# Candida albicans ACS2, Acetyl-coenzyme A synthetase 2

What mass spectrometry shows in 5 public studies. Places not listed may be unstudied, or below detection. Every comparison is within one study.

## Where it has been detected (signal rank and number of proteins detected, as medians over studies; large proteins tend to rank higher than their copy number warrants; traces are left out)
* cultured cells | rank 180 of 3600 (3 studies, 45 to 210)
* bone marrow-derived macrophages (Mus musculus with Candida albicans) | rank 300 of 9300 (1 study)

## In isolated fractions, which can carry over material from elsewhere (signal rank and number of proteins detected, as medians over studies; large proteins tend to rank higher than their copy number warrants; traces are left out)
* cultured cells, mitochondria | rank 160 of 2000 (1 study)